**WD40/YVTN repeat-like-containing domain (At5g49430), Arabidopsis thaliana**

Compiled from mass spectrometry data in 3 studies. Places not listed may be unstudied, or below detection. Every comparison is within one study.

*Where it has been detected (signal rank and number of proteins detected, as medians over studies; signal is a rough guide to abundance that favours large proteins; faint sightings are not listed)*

• seedling: #4000 of 5800 (1 study)

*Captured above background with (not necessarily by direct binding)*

• biotin-labelled streptavidin pull-downs from transgenic Arabidopsis thaliana seedlings expressing nuclear TurboID-YFP | histone H2B-TurboID pull-down vs nuclear TurboID-YFP control | 6.4x (n=3)
• GFP-trap pull-downs from nuclei of Arabidopsis thaliana shoot tissue | AP1 pull-down vs YFP alone | quantified only in AP1 bait (n=3)
• GFP-trap pull-downs from nuclei of Arabidopsis thaliana shoot tissue | CHR4 pull-down vs YFP alone | quantified only in CHR4 bait (n=3)